== Saccharomyces cerevisiae rRNA methyltransferase 2, mitochondrial (MRM2) ==

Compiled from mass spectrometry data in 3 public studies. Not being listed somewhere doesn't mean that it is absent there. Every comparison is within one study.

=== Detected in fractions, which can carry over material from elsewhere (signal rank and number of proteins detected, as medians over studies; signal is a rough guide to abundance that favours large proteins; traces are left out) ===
  cultured cells, mitochondria | rank 600 of 2800 (1 study)

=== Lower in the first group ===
  Zeocin vs untreated, in wild-type cells, in chromatin fraction of alpha-factor G1-arrested Saccharomyces cerevisiae cells: 1.4-fold (n=3)
  desiccated and rehydrated soluble fraction vs total lysate, in clarified lysate of Saccharomyces cerevisiae BY4742 cells from log-phase culture: quantified only in total lysate (n=3)